SFXN2 Sidoreflexin, Sus scrofa [F1S852]

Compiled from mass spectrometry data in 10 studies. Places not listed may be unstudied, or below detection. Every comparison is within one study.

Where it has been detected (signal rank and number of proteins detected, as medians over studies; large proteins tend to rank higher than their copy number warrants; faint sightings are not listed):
* kidney [no. 620 of 3300 (1 study)]
* liver [no. 880 of 5600 (1 study)]
* pancreas [no. 1000 of 6500 (2 studies, 980 to 1100)]
* oocytes [no. 540 of 1700 (1 study)]
* pancreatic ductal organoids [no. 2800 of 8300 (1 study)]
* pituitary gland [no. 2600 of 6400 (1 study)]
* distal colon [no. 2200 of 3200 (1 study)]
* caudate nucleus [no. 2900 of 5100 (1 study)]
* anterior pituitary cells [no. 3600 of 6400 (1 study)]